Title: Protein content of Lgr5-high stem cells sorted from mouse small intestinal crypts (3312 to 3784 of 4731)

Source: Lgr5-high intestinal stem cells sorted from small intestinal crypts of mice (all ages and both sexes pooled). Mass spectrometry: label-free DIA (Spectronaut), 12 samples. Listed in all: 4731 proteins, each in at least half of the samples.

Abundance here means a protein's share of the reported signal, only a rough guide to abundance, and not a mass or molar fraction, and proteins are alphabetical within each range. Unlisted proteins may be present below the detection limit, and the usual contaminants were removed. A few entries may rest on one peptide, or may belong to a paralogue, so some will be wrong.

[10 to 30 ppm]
gene_name	accession	protein_name
A1cf	Q5YD48	APOBEC1 complementation factor
Aatf	Q9JKX4	Protein AATF
Abcc3	B2RX12	ATP-binding cassette sub-family C member 3
Abcd1	P48410	ATP-binding cassette sub-family D member 1
Abhd16a	Q9Z1Q2	Phosphatidylserine lipase ABHD16A
Ablim1	Q8K4G5	Actin-binding LIM protein 1
Abr	Q5SSL4	Active breakpoint cluster region-related protein
Acnat1	A2AKK5	Acyl-coenzyme A amino acid N-acyltransferase 1
Acox3	Q9EPL9	Peroxisomal acyl-coenzyme A oxidase 3
Acy3	Q91XE4	N-acyl-aromatic-L-amino acid amidohydrolase (carboxylate-forming)
Adgrg7	Q8BM96	Adhesion G-protein coupled receptor G7
Agpat3	Q9D517	1-acyl-sn-glycerol-3-phosphate acyltransferase gamma
Agpat5	Q9D1E8	1-acyl-sn-glycerol-3-phosphate acyltransferase epsilon
Agps	Q8C0I1	Alkyldihydroxyacetonephosphate synthase, peroxisomal
Akap9	Q70FJ1	A-kinase anchor protein 9
Akr1b7	P21300	Aldo-keto reductase family 1 member B7
Akt1	P31750	RAC-alpha serine/threonine-protein kinase
Alg2	Q9DBE8	Alpha-1,3/1,6-mannosyltransferase ALG2
Alkbh5	Q3TSG4	RNA demethylase ALKBH5
Ankzf1	Q80UU1	tRNA endonuclease ANKZF1
Ap1s1	P61967	AP-1 complex subunit sigma-1A
App	P12023	Amyloid-beta precursor protein
Appl2	Q8K3G9	DCC-interacting protein 13-beta
Aqp4	P55088	Aquaporin-4
Araf	P04627	Serine/threonine-protein kinase A-Raf
Arfgap1	Q9EPJ9	ADP-ribosylation factor GTPase-activating protein 1
Arfgef2	A2A5R2	Brefeldin A-inhibited guanine nucleotide-exchange protein 2
Arfip2	Q8K221	Arfaptin-2
Arhgap17	Q3UIA2	Rho GTPase-activating protein 17
Arhgap18	Q8K0Q5	Rho GTPase-activating protein 18
Arhgap27	A2AB59	Rho GTPase-activating protein 27
Arhgap5	P97393	Rho GTPase-activating protein 5
Arhgef1	Q61210	Rho guanine nucleotide exchange factor 1
Armc1	Q9D7A8	Armadillo repeat-containing protein 1
Arpc1a	Q9R0Q6	Actin-related protein 2/3 complex subunit 1A
Asah2	Q9JHE3	Neutral ceramidase
Ascc1	Q9D8Z1	Activating signal cointegrator 1 complex subunit 1
Atg5	Q99J83	Autophagy protein 5
Atg7	Q9D906	Ubiquitin-like modifier-activating enzyme ATG7
Atp2c1	Q80XR2	Calcium-transporting ATPase type 2C member 1
Atp6ap2	Q9CYN9	Renin receptor
Atp6v0a1	Q9Z1G4	V-type proton ATPase 116 kDa subunit a 1
Atp6v0c	P63082	V-type proton ATPase 16 kDa proteolipid subunit c
Atp6v1c1	Q9Z1G3	V-type proton ATPase subunit C 1
Aurkb	O70126	Aurora kinase B
Bag5	Q8CI32	BAG family molecular chaperone regulator 5
Basp1	Q91XV3	Brain acid soluble protein 1
Bcl7c	O08664	B-cell CLL/lymphoma 7 protein family member C
Bid	P70444	BH3-interacting domain death agonist
Brd2	Q7JJ13	Bromodomain-containing protein 2
Brd8	Q8R3B7	Bromodomain-containing protein 8
Bsdc1	Q80Y55	BSD domain-containing protein 1
Ca4	Q64444	Carbonic anhydrase 4
Ca8	P28651	Carbonic anhydrase-related protein
Carnmt1	Q80UY1	Carnosine N-methyltransferase
Ccdc22	Q9JIG7	Coiled-coil domain-containing protein 22
Ccdc51	Q3URS9	Mitochondrial potassium channel
Ccs	Q9WU84	Copper chaperone for superoxide dismutase
Ccz1	Q8C1Y8	Vacuolar fusion protein CCZ1 homolog
Cdc34	Q8CFI2	Ubiquitin-conjugating enzyme E2 R1
Cdca8	Q8BHX3	Borealin
Cdk4	P30285	Cyclin-dependent kinase 4
Cdk5	P49615	Cyclin-dependent kinase 5
Cdkn1b	P46414	Cyclin-dependent kinase inhibitor 1B
Cdkn2aipnl	Q9D211	CDKN2AIP N-terminal-like protein
Cds1	P98191	Phosphatidate cytidylyltransferase 1
Cetn2	Q9R1K9	Centrin-2
Cfl2	P45591	Cofilin-2
Cftr	P26361	Cystic fibrosis transmembrane conductance regulator
Cggbp1	Q8BHG9	CGG triplet repeat-binding protein 1
Chaf1b	Q9D0N7	Chromatin assembly factor 1 subunit B
Chd1	P40201	Chromodomain-helicase-DNA-binding protein 1
Chkb	O55229	Choline/ethanolamine kinase
Chmp4c	Q9D7F7	Charged multivesicular body protein 4c
Ciao2a	Q9DCL2	Cytosolic iron-sulfur assembly component 2A
Cib1	Q9Z0F4	Calcium and integrin-binding protein 1
Ckap4	Q8BMK4	Cytoskeleton-associated protein 4
Clasp1	Q80TV8	CLIP-associating protein 1
Clcc1	Q99LI2	Chloride channel CLIC-like protein 1
Clec2i	Q9WVF9	C-type lectin domain family 2 member I
Clpb	Q60649	Mitochondrial disaggregase
Cmtm4	Q8CJ61	CKLF-like MARVEL transmembrane domain-containing protein 4
Cnot11	Q9CWN7	CCR4-NOT transcription complex subunit 11
Cnot7	Q60809	CCR4-NOT transcription complex subunit 7
Cnpy4	Q8BQ47	Protein canopy homolog 4
Cog1	Q9Z160	Conserved oligomeric Golgi complex subunit 1
Cog6	Q8R3I3	Conserved oligomeric Golgi complex subunit 6
Cog8	Q9JJA2	Conserved oligomeric Golgi complex subunit 8
Commd6	Q3V4B5	COMM domain-containing protein 6
Cox16	Q9CR63	Cytochrome c oxidase assembly protein COX16 homolog, mitochondrial
Cox7a1	P56392	Cytochrome c oxidase subunit 7A1, mitochondrial
Crat	P47934	Carnitine O-acetyltransferase
Ctc1	Q5SUQ9	CST complex subunit CTC1
Ctr9	Q62018	RNA polymerase-associated protein CTR9 homolog
Ctsc	P97821	Dipeptidyl peptidase 1
Cwf19l1	Q8CI33	CWF19-like protein 1
Cyp2b10	P12791	Cytochrome P450 2B10
Cyp2c55	Q9D816	Cytochrome P450 2C55
Cyp2d26	Q8CIM7	Cytochrome P450 2D26
Cyp4b1	Q64462	Cytochrome P450 4B1
Dapk3	O54784	Death-associated protein kinase 3
Dcaf1	Q80TR8	DDB1- and CUL4-associated factor 1
Dctn5	Q9QZB9	Dynactin subunit 5
Dcun1d1	Q9QZ73	DCN1-like protein 1
Dcxr	Q91X52	L-xylulose reductase
Dda1	Q9D9Z5	DET1- and DDB1-associated protein 1
Def6	Q8C2K1	Differentially expressed in FDCP 6
Dennd10	Q9D8N2	DENN domain-containing protein 10
Dhx32	Q8BZS9	Putative pre-mRNA-splicing factor ATP-dependent RNA helicase DHX32
Dhx36	Q8VHK9	ATP-dependent DNA/RNA helicase DHX36
Dimt1	Q9D0D4	Dimethyladenosine transferase
Dis3l2	Q8CI75	DIS3-like exonuclease 2
Dnah12	Q3V0Q1	Dynein axonemal heavy chain 12
Dnajb1	Q9QYJ3	DnaJ homolog subfamily B member 1
Dnajb12	Q9QYI4	DnaJ homolog subfamily B member 12
Dnm1	P39053	Dynamin-1
Dolpp1	Q9JMF7	Dolichyldiphosphatase 1
Dpep1	P31428	Dipeptidase 1
Dpp9	Q8BVG4	Dipeptidyl peptidase 9
Dpysl5	Q9EQF6	Dihydropyrimidinase-related protein 5
Drap1	Q9D6N5	Dr1-associated corepressor
Dtd2	Q8BHA3	D-aminoacyl-tRNA deacylase 2
Dus3l	Q91XI1	tRNA-dihydrouridine(47) synthase [NAD(P)(+)]-like
Dynll1	P63168	Dynein light chain 1, cytoplasmic
Dyrk1a	Q61214	Dual specificity tyrosine-phosphorylation-regulated kinase 1A
Ecd	Q9CS74	Protein ecdysoneless homolog
Edc3	Q8K2D3	Enhancer of mRNA-decapping protein 3
Eed	Q921E6	Polycomb protein EED
Eif2d	Q61211	Eukaryotic translation initiation factor 2D
Elmo1	Q8BPU7	Engulfment and cell motility protein 1
Elmo3	Q8BYZ7	Engulfment and cell motility protein 3
Eloa	Q8CB77	Elongin-A
Elp2	Q91WG4	Elongator complex protein 2
Elp4	Q9ER73	Elongator complex protein 4
Entpd5	Q9WUZ9	Ectonucleoside triphosphate diphosphohydrolase 5
Epb41l4b	Q9JMC8	Band 4.1-like protein 4B
Eps15	P42567	Epidermal growth factor receptor substrate 15
Eps8	Q08509	Epidermal growth factor receptor kinase substrate 8
Eri1	Q7TMF2	3'-5' exoribonuclease 1
Erlec1	Q8VEH8	Endoplasmic reticulum lectin 1
Esyt1	Q3U7R1	Extended synaptotagmin-1
Esyt2	Q3TZZ7	Extended synaptotagmin-2
Exoc2	Q9D4H1	Exocyst complex component 2
Exoc4	O35382	Exocyst complex component 4
Exoc8	Q6PGF7	Exocyst complex component 8
Exog	Q8C163	Nuclease EXOG, mitochondrial
Fabp5	Q05816	Fatty acid-binding protein 5
Fam241b	Q9D882	Protein FAM241B
Fam3c	Q91VU0	Protein FAM3C
Far2	Q7TNT2	Fatty acyl-CoA reductase 2
Fastkd2	Q922E6	FAST kinase domain-containing protein 2, mitochondrial
Fblim1	Q71FD7	Filamin-binding LIM protein 1
Fbxo3	Q9DC63	F-box only protein 3
Fcgrt	Q61559	IgG receptor FcRn large subunit p51
Fnbp4	Q6ZQ03	Formin-binding protein 4
Fnta	Q61239	Protein farnesyltransferase/geranylgeranyltransferase type-1 subunit alpha
Foxk1	P42128	Forkhead box protein K1
Foxred1	Q3TQB2	FAD-dependent oxidoreductase domain-containing protein 1
Frmd8	Q3UFK8	FERM domain-containing protein 8
Fsd1l	Q8BYN5	FSD1-like protein
Fto	Q8BGW1	Alpha-ketoglutarate-dependent dioxygenase FTO
Fut8	Q9WTS2	Alpha-(1,6)-fucosyltransferase
Galt	Q03249	Galactose-1-phosphate uridylyltransferase
Gba1	P17439	Lysosomal acid glucosylceramidase
Gbp2	Q9Z0E6	Guanylate-binding protein 2
Gcnt3	Q5JCT0	Beta-1,3-galactosyl-O-glycosyl-glycoprotein beta-1,6-N-acetylglucosaminyltransferase 3
Gfm2	Q8R2Q4	Ribosome-releasing factor 2, mitochondrial
Gid8	Q9D7M1	Glucose-induced degradation protein 8 homolog
Gm2a	Q60648	Ganglioside GM2 activator
Gmnn	O88513	Geminin
Gnl1	P36916	Guanine nucleotide-binding protein-like 1
Gnl2	Q99LH1	Nucleolar GTP-binding protein 2
Gnpda1	O88958	Glucosamine-6-phosphate deaminase 1
Gnpda2	Q9CRC9	Glucosamine-6-phosphate deaminase 2
Gns	Q8BFR4	N-acetylglucosamine-6-sulfatase
Golph3	Q9CRA5	Golgi phosphoprotein 3
Gopc	Q8BH60	Golgi-associated PDZ and coiled-coil motif-containing protein
Gorasp1	Q91X51	Golgi reassembly-stacking protein 1
Gpalpp1	Q69ZC8	GPALPP motifs-containing protein 1
Grk2	Q99MK8	Beta-adrenergic receptor kinase 1
Gsdme	Q9Z2D3	Gasdermin-E
Gsk3a	Q2NL51	Glycogen synthase kinase-3 alpha
Gstk1	Q9DCM2	Glutathione S-transferase kappa 1
Gstm7	Q80W21	Glutathione S-transferase Mu 7
Guk1	Q64520	Guanylate kinase
Hax1	O35387	HCLS1-associated protein X-1
Hdhd5	Q91WM2	Haloacid dehalogenase-like hydrolase domain-containing 5
Higd1a	Q9JLR9	HIG1 domain family member 1A, mitochondrial
Hikeshi	Q9DD02	Protein Hikeshi
Hmmr	Q00547	Hyaluronan mediated motility receptor
Hook2	Q7TMK6	Protein Hook homolog 2
Hpdl	Q8K248	4-hydroxyphenylpyruvate dioxygenase-like protein
Hscb	Q8K3A0	Iron-sulfur cluster co-chaperone protein HscB
Iba57	Q8CAK1	Iron-sulfur cluster assembly factor IBA57, mitochondrial
Incenp	Q9WU62	Inner centromere protein
Inpp5b	Q8K337	Type II inositol 1,4,5-trisphosphate 5-phosphatase
Ints1	Q6P4S8	Integrator complex subunit 1
Itpk1	Q8BYN3	Inositol-tetrakisphosphate 1-kinase
Iyd	Q9DCX8	Iodotyrosine deiodinase 1
Kat8	Q9D1P2	Histone acetyltransferase KAT8
Kcmf1	Q80UY2	E3 ubiquitin-protein ligase KCMF1
Kdm2a	P59997	Lysine-specific demethylase 2A
Keap1	Q9Z2X8	Kelch-like ECH-associated protein 1
Kif21a	Q9QXL2	Kinesin-like protein KIF21A
L1cam	P11627	Neural cell adhesion molecule L1
Lage3	Q9CR70	EKC/KEOPS complex subunit Lage3
Las1l	A2BE28	Ribosomal biogenesis protein LAS1L
Ldlr	P35951	Low-density lipoprotein receptor
Lemd3	Q9WU40	Inner nuclear membrane protein Man1
Leo1	Q5XJE5	RNA polymerase-associated protein LEO1
Lgmn	O89017	Legumain
Lnpep	Q8C129	Leucyl-cystinyl aminopeptidase
Lss	Q8BLN5	Lanosterol synthase
Ltv1	Q6NSQ7	Protein LTV1 homolog
Luzp1	Q8R4U7	Leucine zipper protein 1
Mak16	Q8BGS0	Protein MAK16 homolog
Man2c1	Q91W89	Alpha-mannosidase 2C1
Map2k3	O09110	Dual specificity mitogen-activated protein kinase kinase 3
Marchf5	Q3KNM2	E3 ubiquitin-protein ligase MARCHF5
Mars2	Q499X9	Methionine--tRNA ligase, mitochondrial
Mdc1	Q5PSV9	Mediator of DNA damage checkpoint protein 1
Med19	Q8C1S0	Mediator of RNA polymerase II transcription subunit 19
Mettl13	Q91YR5	eEF1A lysine and N-terminal methyltransferase
Mettl8	A2AUU0	tRNA N(3)-cytidine methyltransferase METTL8, mitochondrial
Mfn1	Q811U4	Mitofusin-1
Mfn2	Q80U63	Mitofusin-2
Mgat2	Q921V5	Alpha-1,6-mannosyl-glycoprotein 2-beta-N-acetylglucosaminyltransferase
Mgat3	Q10470	Beta-1,4-mannosyl-glycoprotein 4-beta-N-acetylglucosaminyltransferase
Mier1	Q5UAK0	Mesoderm induction early response protein 1
Minpp1	Q9Z2L6	Multiple inositol polyphosphate phosphatase 1
Mlkl	Q9D2Y4	Mixed lineage kinase domain-like protein
Mlst8	Q9DCJ1	Target of rapamycin complex subunit LST8
Mmaa	Q8C7H1	Methylmalonic aciduria type A homolog, mitochondrial
Mocs1	Q5RKZ7	Molybdenum cofactor biosynthesis protein 1
Mov10	P23249	Putative helicase MOV-10
Mphosph10	Q810V0	U3 small nucleolar ribonucleoprotein protein MPP10
Mre11	Q61216	Double-strand break repair protein MRE11
Mrgbp	Q9DAT2	MRG/MORF4L-binding protein
Mrpl10	Q3TBW2	Large ribosomal subunit protein uL10m
Mrpl2	Q9D773	Large ribosomal subunit protein uL2m
Mrpl54	Q9CPW3	Large ribosomal subunit protein mL54
Mrpl57	Q9CQF8	Large ribosomal subunit protein mL63
Msto1	Q2YDW2	Protein misato homolog 1
Mtfr1l	Q9CWE0	Mitochondrial fission regulator 1-like
Mthfd2	P18155	Bifunctional methylenetetrahydrofolate dehydrogenase/cyclohydrolase, mitochondrial
Mtpap	Q9D0D3	Poly(A) RNA polymerase, mitochondrial
Myef2	Q8C854	Myelin expression factor 2
Naa35	Q6PHQ8	N-alpha-acetyltransferase 35, NatC auxiliary subunit
Nabp2	Q8R2Y9	SOSS complex subunit B1
Nadsyn1	Q711T7	Glutamine-dependent NAD(+) synthetase
Ncbp3	Q8BZR9	Nuclear cap-binding protein subunit 3
Ndc1	Q8VCB1	Nucleoporin NDC1
Ndufaf4	Q9D1H6	NADH dehydrogenase [ubiquinone] 1 alpha subcomplex assembly factor 4
Ndufaf7	Q9CWG8	Protein arginine methyltransferase NDUFAF7, mitochondrial
Nectin2	P32507	Nectin-2
Nek9	Q8K1R7	Serine/threonine-protein kinase Nek9
Nenf	Q9CQ45	Neudesin
Nfkb1	P25799	Nuclear factor NF-kappa-B p105 subunit
Nfya	P23708	Nuclear transcription factor Y subunit alpha
Ngdn	Q9DB96	Neuroguidin
Nip7	Q9CXK8	60S ribosome subunit biogenesis protein NIP7 homolog
Nmnat3	Q99JR6	Nicotinamide/nicotinic acid mononucleotide adenylyltransferase 3
Noa1	Q9JJG9	Nitric oxide-associated protein 1
Nob1	Q8BW10	RNA-binding protein NOB1
Noc2l	Q9WV70	Nucleolar complex protein 2 homolog
Nop14	Q8R3N1	Nucleolar protein 14
Noxa1	Q8CJ00	NADPH oxidase activator 1
Npc1l1	Q6T3U4	NPC1-like intracellular cholesterol transporter 1
Nt5dc1	Q8C5P5	5'-nucleotidase domain-containing protein 1
Ntpcr	Q9CQA9	Cancer-related nucleoside-triphosphatase homolog
Nubp2	Q9R061	Cytosolic Fe-S cluster assembly factor NUBP2
Nudcd3	Q8R1N4	NudC domain-containing protein 3
Nudt7	Q99P30	Peroxisomal coenzyme A diphosphatase NUDT7
Nufip2	Q5F2E7	FMR1-interacting protein NUFIP2
Numb	Q9QZS3	Protein numb homolog
Nup37	Q9CWU9	Nucleoporin Nup37
Nup58	Q8R332	Nucleoporin p58/p45
Oasl2	Q9Z2F2	2'-5'-oligoadenylate synthase-like protein 2
Osbpl9	A2A8Z1	Oxysterol-binding protein-related protein 9
Otud4	B2RRE7	OTU domain-containing protein 4
P01654	P01654	Ig kappa chain V-III region PC 2880/PC 1229
Pafah2	Q8VDG7	Platelet-activating factor acetylhydrolase 2, cytoplasmic
Pank3	Q8R2W9	Pantothenate kinase 3
Pard3	Q99NH2	Partitioning defective 3 homolog
Parg	O88622	Poly(ADP-ribose) glycohydrolase
Pcid2	Q8BFV2	PCI domain-containing protein 2
Pcnt	P48725	Pericentrin
Pcyt1a	P49586	Choline-phosphate cytidylyltransferase A
Pde4dip	Q80YT7	Myomegalin
Pdia2	D3Z6P0	Protein disulfide-isomerase A2
Pex14	Q9R0A0	Peroxisomal membrane protein PEX14
Pgam5	Q8BX10	Serine/threonine-protein phosphatase PGAM5, mitochondrial
Phip	Q8VDD9	PH-interacting protein
Phyh	O35386	Phytanoyl-CoA dioxygenase, peroxisomal
Pigu	Q8K358	GPI-anchor transamidase component PIGU
Pik3c2a	Q61194	Phosphatidylinositol 4-phosphate 3-kinase C2 domain-containing subunit alpha
Pkd1l1	Q8R526	Polycystin-1-like protein 1
Pkp4	Q68FH0	Plakophilin-4
Plekha2	Q9ERS5	Pleckstrin homology domain-containing family A member 2
Plscr1	Q9JJ00	Phospholipid scramblase 1
Pml	Q60953	Protein PML
Pnkp	Q9JLV6	Bifunctional polynucleotide phosphatase/kinase
Pno1	Q9CPS7	RNA-binding protein PNO1
Polr1d	P97304	DNA-directed RNA polymerases I and III subunit RPAC2
Polr2g	P62488	DNA-directed RNA polymerase II subunit RPB7
Polr3f	Q921X6	DNA-directed RNA polymerase III subunit RPC6
Pou2f1	P25425	POU domain, class 2, transcription factor 1
Ppic	P30412	Peptidyl-prolyl cis-trans isomerase C
Ppil2	Q9D787	RING-type E3 ubiquitin-protein ligase PPIL2
Ppil4	Q9CXG3	Peptidyl-prolyl cis-trans isomerase-like 4
Ppp1r2	Q9DCL8	Protein phosphatase inhibitor 2
Ppp2r1b	Q7TNP2	Serine/threonine-protein phosphatase 2A 65 kDa regulatory subunit A beta isoform
Ppp2r5a	Q6PD03	Serine/threonine-protein phosphatase 2A 56 kDa regulatory subunit alpha isoform
Ppp3cb	P48453	Serine/threonine-protein phosphatase 2B catalytic subunit beta isoform
Ppp3r1	Q63810	Calcineurin subunit B type 1
Ppp4r1	Q8K2V1	Serine/threonine-protein phosphatase 4 regulatory subunit 1
Prcp	Q7TMR0	Lysosomal Pro-X carboxypeptidase
Prkcb	P68404	Protein kinase C beta type
Prp4k	Q61136	Serine/threonine-protein kinase PRP4 homolog
Prpf38a	Q4FK66	Pre-mRNA-splicing factor 38A
Psen1	P49769	Presenilin-1
Psmd10	Q9Z2X2	26S proteasome non-ATPase regulatory subunit 10
Ptgfrn	Q9WV91	Prostaglandin F2 receptor negative regulator
Ptpmt1	Q66GT5	Phosphatidylglycerophosphatase and protein-tyrosine phosphatase 1
Ptpn11	P35235	Tyrosine-protein phosphatase non-receptor type 11
Ptprk	P35822	Receptor-type tyrosine-protein phosphatase kappa
Ptrhd1	D3Z4S3	Putative peptidyl-tRNA hydrolase PTRHD1
Pts	Q9R1Z7	6-pyruvoyl tetrahydrobiopterin synthase
Pusl1	A2ADA5	tRNA pseudouridine synthase-like 1
Pwp2	Q8BU03	Periodic tryptophan protein 2 homolog
Q8VE95	Q8VE95	UPF0598 protein C8orf82 homolog
Q9CWU4	Q9CWU4	UPF0690 protein C1orf52 homolog
Q9D937	Q9D937	Uncharacterized protein C11orf98 homolog
Rab19	P35294	Ras-related protein Rab-19
Rab8b	P61028	Ras-related protein Rab-8B
Rabep2	Q91WG2	Rab GTPase-binding effector protein 2
Ranbp10	Q6VN19	Ran-binding protein 10
Rbm5	Q91YE7	RNA-binding protein 5
Rbmxl1	Q91VM5	RNA binding motif protein, X-linked-like-1
Rcc1l	Q9CYF5	RCC1-like G exchanging factor-like protein
Rcl1	Q9JJT0	RNA 3'-terminal phosphate cyclase-like protein
Reg3b	P35230	Regenerating islet-derived protein 3-beta
Reg3g	O09049	Regenerating islet-derived protein 3-gamma
Rep15	Q9D7T1	Rab15 effector protein
Retsat	Q64FW2	All-trans-retinol 13,14-reductase
Rexo2	Q9D8S4	Oligoribonuclease, mitochondrial
Rgs12	Q8CGE9	Regulator of G-protein signaling 12
Rheb	Q921J2	GTP-binding protein Rheb
Rif1	Q6PR54	Telomere-associated protein RIF1
Rint1	Q8BZ36	RAD50-interacting protein 1
Rnaseh2c	Q9CQ18	Ribonuclease H2 subunit C
Rnf2	Q9CQJ4	E3 ubiquitin-protein ligase RING2
Rnf20	Q5DTM8	E3 ubiquitin-protein ligase BRE1A
Rngtt	O55236	mRNA-capping enzyme
Rpap3	Q9D706	RNA polymerase II-associated protein 3
Rpl7l1	Q9D8M4	Large ribosomal subunit protein uL30-like 1
Rprd2	Q6NXI6	Regulation of nuclear pre-mRNA domain-containing protein 2
Rpusd4	Q9CWX4	Pseudouridylate synthase RPUSD4, mitochondrial
Rraga	Q80X95	Ras-related GTP-binding protein A
Rragc	Q99K70	Ras-related GTP-binding protein C
Rreb1	Q3UH06	Ras-responsive element-binding protein 1
Rrm2	P11157	Ribonucleoside-diphosphate reductase subunit M2
Scamp2	Q9ERN0	Secretory carrier-associated membrane protein 2
Sdcbp	O08992	Syntenin-1
Sdhaf2	Q8C6I2	Succinate dehydrogenase assembly factor 2, mitochondrial
Seh1l	Q8R2U0	Nucleoporin SEH1
Sel1l	Q9Z2G6	Protein sel-1 homolog 1
Selenoh	Q3UQA7	Selenoprotein H
Selenoo	Q9DBC0	Protein adenylyltransferase SelO, mitochondrial
Serpina1a/Serpina1c	P07758	Alpha-1-antitrypsin 1-1
Sfr1	Q8BP27	Swi5-dependent recombination DNA repair protein 1 homolog
Sgsm3	Q8VCZ6	Small G protein signaling modulator 3
Sh2d4a	Q9D7V1	SH2 domain-containing protein 4A
Shpk	Q9D5J6	Sedoheptulokinase
Siae	P70665	Sialate O-acetylesterase
Sigmar1	O55242	Sigma non-opioid intracellular receptor 1
Sil1	Q9EPK6	Nucleotide exchange factor SIL1
Sirt2	Q8VDQ8	NAD-dependent protein deacetylase sirtuin-2
Slc12a7	Q9WVL3	Solute carrier family 12 member 7
Slc25a42	Q8R0Y8	Mitochondrial coenzyme A transporter SLC25A42
Slc26a2	Q62273	Sulfate transporter
Slc31a1	Q8K211	High affinity copper uptake protein 1
Slc44a4	Q91VA1	Choline transporter-like protein 4
Slc9a1	Q61165	Sodium/hydrogen exchanger 1
Slu7	Q8BHJ9	Pre-mRNA-splicing factor SLU7
Smad1	P70340	Mothers against decapentaplegic homolog 1
Smap1	Q91VZ6	Stromal membrane-associated protein 1
Smap2	Q7TN29	Stromal membrane-associated protein 2
Smug1	Q6P5C5	Single-strand selective monofunctional uracil DNA glycosylase
Smyd2	Q8R5A0	N-lysine methyltransferase SMYD2
Snx27	Q3UHD6	Sorting nexin-27
Soat2	O88908	Sterol O-acyltransferase 2
Spin1	Q61142	Spindlin-1
Spint1	Q9R097	Kunitz-type protease inhibitor 1
Spryd4	Q91WK1	SPRY domain-containing protein 4
Spryd7	Q3TFQ1	SPRY domain-containing protein 7
Ss18	Q62280	Protein SSXT
Stau1	Q9Z108	Double-stranded RNA-binding protein Staufen homolog 1
Strip1	Q8C079	Striatin-interacting protein 1
Strn3	Q9ERG2	Striatin-3
Stx17	Q9D0I4	Syntaxin-17
Stx18	Q8VDS8	Syntaxin-18
Sumf1	Q8R0F3	Formylglycine-generating enzyme
Suv39h1	O54864	Histone-lysine N-methyltransferase SUV39H1
Suz12	Q80U70	Polycomb protein Suz12
Syf2	Q9D198	Pre-mRNA-splicing factor SYF2
Synrg	Q5SV85	Synergin gamma
Tacc2	Q9JJG0	Transforming acidic coiled-coil-containing protein 2
Taf8	Q9EQH4	Transcription initiation factor TFIID subunit 8
Tagln	P37804	Transgelin
Tbc1d17	Q8BYH7	TBC1 domain family member 17
Tbc1d4	Q8BYJ6	TBC1 domain family member 4
Tbc1d5	Q80XQ2	TBC1 domain family member 5
Tbce	Q8CIV8	Tubulin-specific chaperone E
Tbl1x	Q9QXE7	F-box-like/WD repeat-containing protein TBL1X
Tbl1xr1	Q8BHJ5	F-box-like/WD repeat-containing protein TBL1XR1
Tcea3	P23881	Transcription elongation factor A protein 3
Tdp2	Q9JJX7	Tyrosyl-DNA phosphodiesterase 2
Tfip11	Q9ERA6	Tuftelin-interacting protein 11
Tgoln1	Q62313	Trans-Golgi network integral membrane protein 1
Thoc7	Q7TMY4	THO complex subunit 7 homolog
Tifa	Q793I8	TRAF-interacting protein with FHA domain-containing protein A
Tm9sf1	Q9DBU0	Transmembrane 9 superfamily member 1
Tmem126a	Q9D8Y1	Transmembrane protein 126A
Tmem256	Q5F285	Transmembrane protein 256
Tnik	P83510	Traf2 and NCK-interacting protein kinase
Tom1l1	Q923U0	TOM1-like protein 1
Top3b	Q9Z321	DNA topoisomerase 3-beta-1
Tor1a	Q9ER39	Torsin-1A
Tp53bp1	P70399	TP53-binding protein 1
Trim2	Q9ESN6	Tripartite motif-containing protein 2
Trip10	Q8CJ53	Cdc42-interacting protein 4
Trmt5	Q9D0C4	tRNA (guanine(37)-N(1))-methyltransferase
Tsen54	Q8C2A2	tRNA-splicing endonuclease subunit Sen54
Tvp23b	Q9D8T4	Golgi apparatus membrane protein TVP23 homolog B
Uaca	Q8CGB3	Uveal autoantigen with coiled-coil domains and ankyrin repeats
Uba3	Q8C878	NEDD8-activating enzyme E1 catalytic subunit
Ube4a	E9Q735	Ubiquitin conjugation factor E4 A
Ube4b	Q9ES00	Ubiquitin conjugation factor E4 B
Ugt1a2	P70691	UDP-glucuronosyltransferase 1-2
Unc119b	Q8C4B4	Protein unc-119 homolog B
Unc45a	Q99KD5	Protein unc-45 homolog A
Uprt	B1AVZ0	Uracil phosphoribosyltransferase homolog
Uqcc5	Q8C1Q6	Ubiquinol-cytochrome c reductase complex assembly factor 5
Uri1	Q3TLD5	Unconventional prefoldin RPB5 interactor
Uros	P51163	Uroporphyrinogen-III synthase
Use1	Q9CQ56	Vesicle transport protein USE1
Usp24	B1AY13	Ubiquitin carboxyl-terminal hydrolase 24
Utp20	Q5XG71	Small subunit processome component 20 homolog
Utp6	Q8VCY6	U3 small nucleolar RNA-associated protein 6 homolog
Vars2	Q3U2A8	Valine--tRNA ligase, mitochondrial
Vcpip1	Q8CDG3	Deubiquitinating protein VCPIP1
Vps26c	O35075	Vacuolar protein sorting-associated protein 26C
Vps37c	Q8R105	Vacuolar protein sorting-associated protein 37C
Vps53	Q8CCB4	Vacuolar protein sorting-associated protein 53 homolog
Wac	Q924H7	WW domain-containing adapter protein with coiled-coil
Washc1	Q8VDD8	WASH complex subunit 1
Wdr11	Q8K1X1	WD repeat-containing protein 11
Wdr55	Q9CX97	WD repeat-containing protein 55
Wipf2	Q6PEV3	WAS/WASL-interacting protein family member 2
Wipi2	Q80W47	WD repeat domain phosphoinositide-interacting protein 2
Yipf5	Q9EQQ2	Protein YIPF5
Ylpm1	Q9R0I7	YLP motif-containing protein 1
Ythdc1	E9Q5K9	YTH domain-containing protein 1
Ythdf1	P59326	YTH domain-containing family protein 1
Zc3h14	Q8BJ05	Zinc finger CCCH domain-containing protein 14
Zc3h4	Q6ZPZ3	Zinc finger CCCH domain-containing protein 4
Zc3hc1	Q80YV2	Zinc finger C3HC-type protein 1
Zfand2b	Q91X58	AN1-type zinc finger protein 2B
Zfr	O88532	Zinc finger RNA-binding protein
Znf622	Q91VY9	Cytoplasmic 60S subunit biogenesis factor ZNF622
Zranb2	Q9R020	Zinc finger Ran-binding domain-containing protein 2
Zzef1	Q5SSH7	Zinc finger ZZ-type and EF-hand domain-containing protein 1